## Protein abundance in human SK-N-BE2 neuroblastoma cells 48 hours after varicella-zoster virus infection [1-254 of 5589]

SK-N-BE2 neuroblastoma cells were infected with the recombinant Oka strain of varicella-zoster virus (VZV), a human alphaherpesvirus that causes chickenpox and shingles. Infection was by co-culture with VZV-infected MeWo melanoma cells on the opposite face of a porous transwell membrane, so that the inoculum cells stayed separate. The neuroblastoma cells were then scraped off their side of the membrane and lysed whole. The search included both human and VZV protein sequences.

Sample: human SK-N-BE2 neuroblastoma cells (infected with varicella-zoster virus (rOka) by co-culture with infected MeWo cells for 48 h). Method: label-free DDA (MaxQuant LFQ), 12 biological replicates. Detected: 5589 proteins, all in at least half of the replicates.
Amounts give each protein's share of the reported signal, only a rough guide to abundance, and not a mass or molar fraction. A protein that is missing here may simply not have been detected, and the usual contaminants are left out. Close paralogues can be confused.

1. ACTG1 Actin, cytoplasmic 2 [P63261]	1.3%
2. ORF62 Major viral transcription factor ICP4 homolog [Q8AZM1] from Varicella-zoster virus	1.2%
3. HSP90AA1 Heat shock protein HSP 90-alpha [P07900]	0.89%
4. H4C1 Histone H4 [P62805]	0.83%
5. TUBA1B Tubulin alpha-1B chain [P68363]	0.8%
6. TUBB4B Tubulin beta-4B chain [P68371]	0.8%
7. EEF2 Elongation factor 2 [P13639]	0.77%
8. EEF1A1/EEF1A1P5 Elongation factor 1-alpha 1 [P68104]	0.74%
9. HSPD1 60 kDa heat shock protein, mitochondrial [P10809]	0.72%
10. HSPA8 Heat shock cognate 71 kDa protein [P11142]	0.7%
11. GAPDH Glyceraldehyde-3-phosphate dehydrogenase [P04406]	0.62%
12. ORF63 Transcriptional regulator ICP22 homolog [Q77NN7] from Varicella-zoster virus	0.62%
13. H2AC18/H2AC20 Histone H2A type 2-A [Q6FI13]	0.59%
14. ORF9 Tegument protein VP22 [Q4JQW6] from Varicella-zoster virus	0.53%
15. H2BC4 Histone H2B type 1-C/E/F/G/I [P62807]	0.52%
16. VIM Vimentin [P08670]	0.49%
17. H3C15 Histone H3.2 [Q71DI3]	0.47%
18. ENO1 Alpha-enolase [P06733]	0.46%
19. HSP90AB1 Heat shock protein HSP 90-beta [P08238]	0.45%
20. PRKDC DNA-dependent protein kinase catalytic subunit [P78527]	0.44%
21. PKM Pyruvate kinase PKM [P14618]	0.44%
22. ORF40 ORF40 [Q4JQT5] from Varicella-zoster virus	0.42%
23. FASN Fatty acid synthase [P49327]	0.41%
24. HNRNPU Heterogeneous nuclear ribonucleoprotein U [Q00839]	0.39%
25. NCL Nucleolin [P19338]	0.39%
26. NPM1 Nucleophosmin [P06748]	0.38%
27. HNRNPK Heterogeneous nuclear ribonucleoprotein K [P61978]	0.38%
28. DHX9 ATP-dependent RNA helicase A [Q08211]	0.36%
29. LDHB L-lactate dehydrogenase B chain [P07195]	0.33%
30. NME2 Nucleoside diphosphate kinase B [P22392]	0.32%
31. CLTC Clathrin heavy chain 1 [Q00610]	0.31%
32. gB Envelope glycoprotein B [Q4JR05] from Varicella-zoster virus	0.31%
33. NUMA1 Nuclear mitotic apparatus protein 1 [Q14980]	0.31%
34. PARP1 Poly [ADP-ribose] polymerase 1 [P09874]	0.31%
35. ILF3 Interleukin enhancer-binding factor 3 [Q12906]	0.3%
36. LMNA Prelamin-A/C [P02545]	0.3%
37. DPYSL2 Dihydropyrimidinase-related protein 2 [Q16555]	0.3%
38. HNRNPM Heterogeneous nuclear ribonucleoprotein M [P52272]	0.29%
39. HNRNPA1/HNRNPA1L2 Heterogeneous nuclear ribonucleoprotein A1 [P09651]	0.29%
40. H1-2 Histone H1.2 [P16403]	0.29%
41. HSPA1A/HSPA1B Heat shock 70 kDa protein 1A [P0DMV8]	0.28%
42. EIF4A1 Eukaryotic initiation factor 4A-I [P60842]	0.28%
43. HNRNPA2B1 Heterogeneous nuclear ribonucleoproteins A2/B1 [P22626]	0.28%
44. HSPA9 Stress-70 protein, mitochondrial [P38646]	0.28%
45. HSP90B1 Endoplasmin [P14625]	0.28%
46. LRPPRC Leucine-rich PPR motif-containing protein, mitochondrial [P42704]	0.28%
47. PPIA Peptidyl-prolyl cis-trans isomerase A [P62937]	0.27%
48. DDX5 Probable ATP-dependent RNA helicase DDX5 [P17844]	0.27%
49. SFPQ Splicing factor, proline- and glutamine-rich [P23246]	0.26%
50. YWHAZ 14-3-3 protein zeta/delta [P63104]	0.26%
51. CFL1 Cofilin-1 [P23528]	0.26%
52. CCT8 T-complex protein 1 subunit theta [P50990]	0.25%
53. PRDX1 Peroxiredoxin-1 [Q06830]	0.25%
54. PGK1 Phosphoglycerate kinase 1 [P00558]	0.24%
55. CCT5 T-complex protein 1 subunit epsilon [P48643]	0.24%
56. TCP1 T-complex protein 1 subunit alpha [P17987]	0.23%
57. DYNC1H1 Cytoplasmic dynein 1 heavy chain 1 [Q14204]	0.23%
58. RPS27A Ubiquitin-ribosomal protein eS31 fusion protein [P62979]	0.23%
59. CCT3 T-complex protein 1 subunit gamma [P49368]	0.23%
60. HSPA5 Endoplasmic reticulum chaperone BiP [P11021]	0.23%
61. HNRNPC Heterogeneous nuclear ribonucleoproteins C1/C2 [P07910]	0.23%
62. RPL4 Large ribosomal subunit protein uL4 [P36578]	0.22%
63. XRCC5 X-ray repair cross-complementing protein 5 [P13010]	0.22%
64. KPNB1 Importin subunit beta-1 [Q14974]	0.22%
65. ATP5F1B ATP synthase F(1) complex subunit beta, mitochondrial [P06576]	0.22%
66. SPTAN1 Spectrin alpha chain, non-erythrocytic 1 [Q13813]	0.22%
67. ALDOA Fructose-bisphosphate aldolase A [P04075]	0.22%
68. TPI1 Triosephosphate isomerase [P60174]	0.21%
69. PDIA3 Protein disulfide-isomerase A3 [P30101]	0.21%
70. H1-5 Histone H1.5 [P16401]	0.21%
71. SLC25A6 ADP/ATP translocase 3 [P12236]	0.21%
72. CCT2 T-complex protein 1 subunit beta [P78371]	0.21%
73. LMNB1 Lamin-B1 [P20700]	0.21%
74. UCHL1 Ubiquitin carboxyl-terminal hydrolase isozyme L1 [P09936]	0.2%
75. CKB Creatine kinase B-type [P12277]	0.2%
76. MATR3 Matrin-3 [A8MXP9]	0.2%
77. MDH2 Malate dehydrogenase, mitochondrial [P40926]	0.2%
78. MAP1B Microtubule-associated protein 1B [P46821]	0.2%
79. NONO Non-POU domain-containing octamer-binding protein [Q15233]	0.2%
80. ANXA2/ANXA2P2 Annexin A2 [P07355]	0.2%
81. DBP Major DNA-binding protein [Q4JQU6] from Varicella-zoster virus	0.2%
82. XRCC6 X-ray repair cross-complementing protein 6 [P12956]	0.2%
83. STIP1 Stress-induced-phosphoprotein 1 [P31948]	0.2%
84. EEF1G Elongation factor 1-gamma [P26641]	0.19%
85. YWHAE 14-3-3 protein epsilon [P62258]	0.19%
86. ATP5F1A ATP synthase F(1) complex subunit alpha, mitochondrial [P25705]	0.19%
87. CALM3/CALM2/CALM1 Calmodulin-3 [P0DP25]	0.19%
88. VCP Transitional endoplasmic reticulum ATPase [P55072]	0.19%
89. ORF48 Alkaline nuclease [Q4JQS7] from Varicella-zoster virus	0.19%
90. FLNA Filamin-A [P21333]	0.18%
91. DPYSL5 Dihydropyrimidinase-related protein 5 [Q9BPU6]	0.18%
92. ORF4 mRNA export factor ICP27 homolog [Q4JQX1] from Varicella-zoster virus	0.18%
93. RPS4X Small ribosomal subunit protein eS4, X isoform [P62701]	0.18%
94. HNRNPA3 Heterogeneous nuclear ribonucleoprotein A3 [P51991]	0.17%
95. ACLY ATP-citrate synthase [P53396]	0.17%
96. gE Envelope glycoprotein E [Q9J3M8] from Varicella-zoster virus	0.17%
97. DDX21 Nucleolar RNA helicase 2 [Q9NR30]	0.17%
98. HNRNPH1 Heterogeneous nuclear ribonucleoprotein H [P31943]	0.17%
99. PABPC1 Polyadenylate-binding protein 1 [P11940]	0.17%
100. CCT4 T-complex protein 1 subunit delta [P50991]	0.17%
101. TOP2A DNA topoisomerase 2-alpha [P11388]	0.17%
102. PTBP1 Polypyrimidine tract-binding protein 1 [P26599]	0.16%
103. FSCN1 Fascin [Q16658]	0.16%
104. NEFM Neurofilament medium polypeptide [P07197]	0.16%
105. HNRNPL Heterogeneous nuclear ribonucleoprotein L [P14866]	0.16%
106. TUFM Elongation factor Tu, mitochondrial [P49411]	0.16%
107. RPL7A Large ribosomal subunit protein eL8 [P62424]	0.16%
108. CCT6A T-complex protein 1 subunit zeta [P40227]	0.16%
109. ORF33 Capsid scaffolding protein [Q4JQU2] from Varicella-zoster virus	0.16%
110. PRDX2 Peroxiredoxin-2 [P32119]	0.16%
111. ORF20 ORF20 [Q4JQV5] from Varicella-zoster virus	0.16%
112. PRPH Peripherin [P41219]	0.16%
113. RPS3A Small ribosomal subunit protein eS1 [P61247]	0.15%
114. CCT7 T-complex protein 1 subunit eta [Q99832]	0.15%
115. RPS3 Small ribosomal subunit protein uS3 [P23396]	0.15%
116. HNRNPR Heterogeneous nuclear ribonucleoprotein R [O43390]	0.15%
117. SPTBN1 Spectrin beta chain, non-erythrocytic 1 [Q01082]	0.15%
118. GANAB Neutral alpha-glucosidase AB [Q14697]	0.15%
119. gH Envelope glycoprotein H [Q775J3] from Varicella-zoster virus	0.15%
120. RPL6 Large ribosomal subunit protein eL6 [Q02878]	0.15%
121. CALR Calreticulin [P27797]	0.15%
122. P4HB Protein disulfide-isomerase [P07237]	0.14%
123. DDX39B Spliceosome RNA helicase DDX39B [Q13838]	0.14%
124. TUBB Tubulin beta chain [P07437]	0.14%
125. GDI2 Rab GDP dissociation inhibitor beta [P50395]	0.14%
126. CANX Calnexin [P27824]	0.14%
127. RIR1 Ribonucleoside-diphosphate reductase large subunit [Q4JQV6] from Varicella-zoster virus	0.14%
128. FKBP4 Peptidyl-prolyl cis-trans isomerase FKBP4 [Q02790]	0.14%
129. RPL3 Large ribosomal subunit protein uL3 [P39023]	0.14%
130. MYH10 Myosin-10 [P35580]	0.14%
131. AHCY Adenosylhomocysteinase [P23526]	0.14%
132. GSTP1 Glutathione S-transferase P [P09211]	0.14%
133. EIF3A Eukaryotic translation initiation factor 3 subunit A [Q14152]	0.14%
134. RAN GTP-binding nuclear protein Ran [P62826]	0.14%
135. ORF47 Serine/threonine-protein kinase UL13 homolog [Q6YP73] from Varicella-zoster virus	0.13%
136. RPL7 Large ribosomal subunit protein uL30 [P18124]	0.13%
137. RPSA Small ribosomal subunit protein uS2 [P08865]	0.13%
138. RBMX RNA-binding motif protein, X chromosome [P38159]	0.13%
139. UBA1 Ubiquitin-like modifier-activating enzyme 1 [P22314]	0.13%
140. EPRS1 Bifunctional glutamate/proline--tRNA ligase [P07814]	0.13%
141. RPS11 Small ribosomal subunit protein uS17 [P62280]	0.13%
142. PCBP2 Poly(rC)-binding protein 2 [Q15366]	0.13%
143. ORF41 ORF41 [Q4JQT4] from Varicella-zoster virus	0.13%
144. PA2G4 Proliferation-associated protein 2G4 [Q9UQ80]	0.13%
145. CSE1L Exportin-2 [P55060]	0.13%
146. RPL13 Large ribosomal subunit protein eL13 [P26373]	0.13%
147. ORF12 Tegument protein UL46 homolog [Q4JQW3] from Varicella-zoster virus	0.13%
148. RPL8 Large ribosomal subunit protein uL2 [P62917]	0.13%
149. RPS8 Small ribosomal subunit protein eS8 [P62241]	0.12%
150. MCM4 DNA replication licensing factor MCM4 [P33991]	0.12%
151. RPS9 Small ribosomal subunit protein uS4 [P46781]	0.12%
152. TUBB2B Tubulin beta-2B chain [Q9BVA1]	0.12%
153. ORF69 Virion protein US10 homolog [Q4JR15] from Varicella-zoster virus	0.12%
154. YWHAQ 14-3-3 protein theta [P27348]	0.12%
155. MOB4 MOB-like protein phocein [Q9Y3A3]	0.12%
156. MSN Moesin [P26038]	0.12%
157. RPS2 Small ribosomal subunit protein uS5 [P15880]	0.12%
158. MCM5 DNA replication licensing factor MCM5 [P33992]	0.12%
159. RACK1 Small ribosomal subunit protein RACK1 [P63244]	0.12%
160. MKI67 Proliferation marker protein Ki-67 [P46013]	0.12%
161. ILF2 Interleukin enhancer-binding factor 2 [Q12905]	0.12%
162. PHGDH D-3-phosphoglycerate dehydrogenase [O43175]	0.12%
163. MTHFD1 C-1-tetrahydrofolate synthase, cytoplasmic [P11586]	0.12%
164. MCM3 DNA replication licensing factor MCM3 [P25205]	0.12%
165. HMGB2 High mobility group protein B2 [P26583]	0.12%
166. GAP43 Neuromodulin [P17677]	0.12%
167. TUBB3 Tubulin beta-3 chain [Q13509]	0.12%
168. HMGB1/HMGB1P1 High mobility group protein B1 [P09429]	0.12%
169. CAD Multifunctional protein CAD [P27708]	0.12%
170. IARS1 Isoleucine--tRNA ligase, cytoplasmic [P41252]	0.12%
171. VARS1 Valine--tRNA ligase [P26640]	0.11%
172. TKT Transketolase [P29401]	0.11%
173. gI Envelope glycoprotein I [Q77NN4] from Varicella-zoster virus	0.11%
174. RPS16 Small ribosomal subunit protein uS9 [P62249]	0.11%
175. TPM3 Tropomyosin alpha-3 chain [P06753]	0.11%
176. DHX15 ATP-dependent RNA helicase DHX15 [O43143]	0.11%
177. SNRNP200 U5 small nuclear ribonucleoprotein 200 kDa helicase [O75643]	0.11%
178. ORF11 Tegument protein UL47 homolog [Q4JQW4] from Varicella-zoster virus	0.11%
179. RPLP0/RPLP0P6 Large ribosomal subunit protein uL10 [P05388]	0.11%
180. MCM6 DNA replication licensing factor MCM6 [Q14566]	0.11%
181. HADHA Trifunctional enzyme subunit alpha, mitochondrial [P40939]	0.11%
182. CHD4 Chromodomain-helicase-DNA-binding protein 4 [Q14839]	0.11%
183. FABP5 Fatty acid-binding protein 5 [Q01469]	0.11%
184. FUS RNA-binding protein FUS [P35637]	0.11%
185. HSPE1 10 kDa heat shock protein, mitochondrial [P61604]	0.11%
186. MCM7 DNA replication licensing factor MCM7 [P33993]	0.11%
187. RPS18 Small ribosomal subunit protein uS13 [P62269]	0.11%
188. TH Tyrosine 3-monooxygenase [P07101]	0.11%
189. BASP1 Brain acid soluble protein 1 [P80723]	0.11%
190. TPR Nucleoprotein TPR [P12270]	0.11%
191. INA Alpha-internexin [Q16352]	0.11%
192. VDAC2 Non-selective voltage-gated ion channel VDAC2 [P45880]	0.11%
193. DBN1 Drebrin [Q16643]	0.11%
194. HSPA4 Heat shock 70 kDa protein 4 [P34932]	0.11%
195. HNRNPD Heterogeneous nuclear ribonucleoprotein D0 [Q14103]	0.11%
196. ORF61 RING-type E3 ubiquitin transferase [Q77NN8] from Varicella-zoster virus	0.11%
197. PRDX6 Peroxiredoxin-6 [P30041]	0.11%
198. PHB1 Prohibitin 1 [P35232]	0.11%
199. SF3B1 Splicing factor 3B subunit 1 [O75533]	0.1%
200. RPL5 Large ribosomal subunit protein uL18 [P46777]	0.1%
201. PFN1 Profilin-1 [P07737]	0.1%
202. DDX17 Probable ATP-dependent RNA helicase DDX17 [Q92841]	0.1%
203. SET/SETSIP Protein SET [Q01105]	0.1%
204. GOT2 Aspartate aminotransferase, mitochondrial [P00505]	0.1%
205. DARS1 Aspartate--tRNA ligase, cytoplasmic [P14868]	0.1%
206. MACROH2A1 Core histone macro-H2A.1 [O75367]	0.1%
207. RPS7 Small ribosomal subunit protein eS7 [P62081]	0.1%
208. TK Thymidine kinase [P0C0E6] from Varicella-zoster virus	0.1%
209. ANXA6 Annexin A6 [P08133]	0.1%
210. PGAM1 Phosphoglycerate mutase 1 [P18669]	0.1%
211. ORF38 Tegument protein UL21 homolog [Q4JQT7] from Varicella-zoster virus	0.099%
212. EIF5A/EIF5AL1 Eukaryotic translation initiation factor 5A-1 [P63241]	0.099%
213. NASP Nuclear autoantigenic sperm protein [P49321]	0.099%
214. IDH2 Isocitrate dehydrogenase [NADP], mitochondrial [P48735]	0.099%
215. SMARCA5 SWI/SNF-related matrix-associated actin-dependent regulator of chromatin subfamily A member 5 [O60264]	0.098%
216. YBX1 Y-box-binding protein 1 [P67809]	0.097%
217. H2AZ1/H2AZ2 Histone H2A.Z [P0C0S5]	0.097%
218. APEX1 DNA repair nuclease/redox regulator APEX1 [P27695]	0.097%
219. RPN1 Dolichyl-diphosphooligosaccharide--protein glycosyltransferase subunit 1 [P04843]	0.096%
220. EEF1D Elongation factor 1-delta [P29692]	0.096%
221. KHSRP Far upstream element-binding protein 2 [Q92945]	0.095%
222. PPP2R1A Serine/threonine-protein phosphatase 2A 65 kDa regulatory subunit A alpha isoform [P30153]	0.095%
223. PCNA Proliferating cell nuclear antigen [P12004]	0.095%
224. PRPF8 Pre-mRNA-processing-splicing factor 8 [Q6P2Q9]	0.094%
225. RPL27 Large ribosomal subunit protein eL27 [P61353]	0.094%
226. ACTN1 Alpha-actinin-1 [P12814]	0.093%
227. NES Nestin [P48681]	0.093%
228. LMNB2 Lamin-B2 [Q03252]	0.093%
229. EIF4A3 Eukaryotic initiation factor 4A-III [P38919]	0.092%
230. RPL10/RPL10L Large ribosomal subunit protein uL16 [P27635]	0.092%
231. DDB1 DNA damage-binding protein 1 [Q16531]	0.092%
232. MYH9 Myosin-9 [P35579]	0.092%
233. HNRNPA0 Heterogeneous nuclear ribonucleoprotein A0 [Q13151]	0.092%
234. RBBP4 Histone-binding protein RBBP4 [Q09028]	0.092%
235. PDIA4 Protein disulfide-isomerase A4 [P13667]	0.092%
236. TRAP1 Heat shock protein 75 kDa, mitochondrial [Q12931]	0.091%
237. KPNA2 Importin subunit alpha-1 [P52292]	0.091%
238. PAICS Bifunctional phosphoribosylaminoimidazole carboxylase/phosphoribosylaminoimidazole succinocarboxamide synthetase [P22234]	0.091%
239. SRSF1 Serine/arginine-rich splicing factor 1 [Q07955]	0.09%
240. RPLP2 Large ribosomal subunit protein P2 [P05387]	0.09%
241. RPL10A Large ribosomal subunit protein uL1 [P62906]	0.09%
242. SSB Lupus La protein [P05455]	0.089%
243. PDIA6 Protein disulfide-isomerase A6 [Q15084]	0.089%
244. MCM2 DNA replication licensing factor MCM2 [P49736]	0.089%
245. YWHAG 14-3-3 protein gamma [P61981]	0.088%
246. DDX3X ATP-dependent RNA helicase DDX3X [O00571]	0.088%
247. SERBP1 SERPINE1 mRNA-binding protein 1 [Q8NC51]	0.088%
248. HSPH1 Heat shock protein 105 kDa [Q92598]	0.088%
249. RPL23A Large ribosomal subunit protein uL23 [P62750]	0.088%
250. HYOU1 Hypoxia up-regulated protein 1 [Q9Y4L1]	0.088%
251. SF3B2 Splicing factor 3B subunit 2 [Q13435]	0.088%
252. ATIC Bifunctional purine biosynthesis protein ATIC [P31939]	0.088%
253. PEBP1 Phosphatidylethanolamine-binding protein 1 [P30086]	0.088%
254. PPA1 Inorganic pyrophosphatase [Q15181]	0.087%

Several viral proteins rank among the most abundant in the lysate: the immediate-early transcription factors ORF62 and ORF63, the tegument protein ORF9, ORF40 (the major capsid protein) and glycoprotein B. Inducible heat shock 70 kDa protein (HSPA1A/HSPA1B) also ranks among the top proteins. VZV spreads from cell to cell, so the culture is probably a mixture of infected and uninfected cells.